## ADE2 Phosphoribosylaminoimidazole carboxylase in Saccharomyces cerevisiae [P21264]

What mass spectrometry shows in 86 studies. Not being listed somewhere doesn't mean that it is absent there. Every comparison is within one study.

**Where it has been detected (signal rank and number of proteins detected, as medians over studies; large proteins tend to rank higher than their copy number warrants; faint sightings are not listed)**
• meiotic cells | no. 360 of 2600 (1 study)
• cultured cells | no. 440 of 2500 (79 studies, middle half 340 to 600)
• colonies | no. 730 of 2500 (1 study)

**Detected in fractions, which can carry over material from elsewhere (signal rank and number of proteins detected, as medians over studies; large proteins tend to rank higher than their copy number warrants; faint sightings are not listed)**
• cultured cells, vacuoles | no. 210 of 1200 (3 studies, 190 to 520)
• cultured cells, soluble fraction | no. 380 of 2700 (1 study)
• cultured cells, cytosol | no. 530 of 2600 (1 study)
• cultured cells, vacuolar membrane | no. 600 of 2600 (1 study)
• cultured cells, insoluble fraction | no. 810 of 3300 (1 study)
• cultured cells, mitochondria | no. 950 of 4100 (1 study)

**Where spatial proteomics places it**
• cytosol | yeast cells

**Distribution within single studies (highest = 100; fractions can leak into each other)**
• fractions of cultured cells: whole 100, crude membranes 30, carbonate-washed membranes 22, ER membranes, Rtn1 immunoisolation 13
• fractions of cultured cells: 100 kDa filter retentate 100
• fractions of cultured cells: cytosol 100, 1,000 g pellet 25, 3,000 g pellet 23, 24,000 g pellet 19, down to 78,000 g pellet 6

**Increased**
• Saccharomyces cerevisiae chemostat cultures at dilution rate 0.2 per hour; nitrogen limitation (C/N 50) vs carbon limitation: 1.3x (n=2)
• chromatin fraction of alpha-factor G1-arrested Saccharomyces cerevisiae cells; Zeocin vs untreated, in wild-type cells: 1.3x (n=3)
• Saccharomyces cerevisiae BY4741 cells grown in YPD; 41°C for 4 h vs 25°C, in wild-type: 1.5x (n=3)
• clarified lysate of Saccharomyces cerevisiae BY4742 cells from log-phase culture; desiccated and rehydrated soluble fraction vs total lysate: 1.9x (n=3)
• Saccharomyces cerevisiae cells; ethanol vs glucose as carbon source, wild type: 1.7x (n=4)

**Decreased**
• sucrose gradient fractions of formaldehyde-crosslinked cytoplasmic extracts from Saccharomyces cerevisiae BY4741 cells; 0.45 mM H2O2 (15 min) vs untreated, monosome fraction: 1.8x (n=4)
• sucrose gradient fractions of formaldehyde-crosslinked cytoplasmic extracts from Saccharomyces cerevisiae BY4741 cells; 10 mM 3-AT (15 min) vs untreated, monosome fraction: 1.5x (n=4)

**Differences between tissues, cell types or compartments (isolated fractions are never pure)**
• Saccharomyces cerevisiae cells expressing Elo3 bait grown in SCD complete medium; Elo3-isolated ER membranes vs whole cell lysate: 2.5x lower (n=3)
• Saccharomyces cerevisiae cells expressing Rtn1 bait grown in SCD complete medium; Rtn1-isolated ER membranes vs whole cell lysate: 2.2x lower (n=3)